# Sparus aurata serping1 (Serpin family G member 1) [A0A671X2S7]

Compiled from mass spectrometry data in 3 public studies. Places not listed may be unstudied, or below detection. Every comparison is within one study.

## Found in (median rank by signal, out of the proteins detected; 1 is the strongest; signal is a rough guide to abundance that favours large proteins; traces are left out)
  liver; no. 690 of 1600 (1 study)
  skin mucus; no. 1400 of 3000 (1 study)

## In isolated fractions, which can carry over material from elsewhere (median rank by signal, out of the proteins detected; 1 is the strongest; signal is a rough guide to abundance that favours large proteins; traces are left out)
  blood plasma, depleted of abundant proteins; no. 32 of 210 (1 study)
  blood plasma, depleted of abundant proteins (Sparus aurata with Sparicotyle chrysophrii); no. 37 of 210 (1 study)